kpna2.S Importin subunit alpha in Xenopus laevis

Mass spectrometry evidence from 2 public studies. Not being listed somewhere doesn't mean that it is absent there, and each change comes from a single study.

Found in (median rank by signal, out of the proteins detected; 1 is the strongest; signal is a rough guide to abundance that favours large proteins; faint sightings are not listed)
- oocytes [rank 860 of 5100 (1 study)]

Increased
- dexamethasone (24 h) vs not induced — Xenopus laevis A6-MCI kidney epithelial cells (inducible Multicilin) — 2.6-fold (n=3)

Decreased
- dexamethasone (72 h) vs not induced — Xenopus laevis A6-MCI kidney epithelial cells (inducible Multicilin) — 2.5-fold (n=3)